Title: CG8680 – NADH dehydrogenase [ubiquinone] iron-sulfur protein 6, mitochondrial, Drosophila melanogaster [Q9VMU0]

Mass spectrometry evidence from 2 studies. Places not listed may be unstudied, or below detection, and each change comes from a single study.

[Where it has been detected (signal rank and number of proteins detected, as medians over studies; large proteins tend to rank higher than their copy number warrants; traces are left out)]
  female reproductive tract — rank 350 of 1700 (1 study)
  whole body — rank 560 of 3100 (1 study)
  male accessory gland — rank 560 of 1500 (1 study)